WDR64 WD repeat-containing protein 64, Homo sapiens

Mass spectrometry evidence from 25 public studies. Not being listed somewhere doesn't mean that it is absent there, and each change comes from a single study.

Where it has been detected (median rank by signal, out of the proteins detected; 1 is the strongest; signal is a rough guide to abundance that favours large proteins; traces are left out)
- OPM-2 cells	#730 of 8100 (1 study)
- SaOS-2 cells	#850 of 7000 (1 study)
- LP-1 cells	#1700 of 8100 (1 study)
- hTERT RPE-1 cells	#760 of 1300 (1 study)
- JeKo-1 cells	#1700 of 5500 (1 study)
- SCC13 cells	#1500 of 4400 (1 study)
- sperm	#1600 of 4000 (7 studies, 970 to 2600)
- JSQ-3 cells	#1500 of 3300 (1 study)
- pluripotent stem cell-derived neurons	#1900 of 4100 (1 study)
- SQ20B cells	#1700 of 3200 (1 study)
- BeWo b30 cells	#2000 of 4000 (1 study)
- skin fibroblasts	#2200 of 4100 (1 study)
- SK-HEP-1 cells	#2300 of 3600 (1 study)
- OVCAR-3 cells	#3400 of 7300 (1 study)
- NCI-H23 cells	#3100 of 6100 (2 studies, 2100 to 4200)
- naive T cells	#3200 of 5400 (1 study)
- OV81.2 cells	#3700 of 7200 (1 study)
- HT-1080 cells	#3300 of 5000 (1 study)
- MIA PaCa-2 cells	#3400 of 5200 (1 study)
- OV231 cells	#4100 of 7200 (1 study)
- IMR-90 cells	#4200 of 7500 (1 study)

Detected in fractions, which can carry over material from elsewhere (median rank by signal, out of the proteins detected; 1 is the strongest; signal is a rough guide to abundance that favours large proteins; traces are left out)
- SU-DHL-5 cells, chromatin	#200 of 3400 (1 study)
- AMO-1 cells, cell surface	#620 of 3300 (1 study)

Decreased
- total lysate of human IMR90 lung fibroblasts | replicative senescent vs proliferative | 3.8× (n=4)
- human SK-HEP-1 hepatocellular carcinoma cells | 3D culture vs 2D culture | 1.8× (n=4)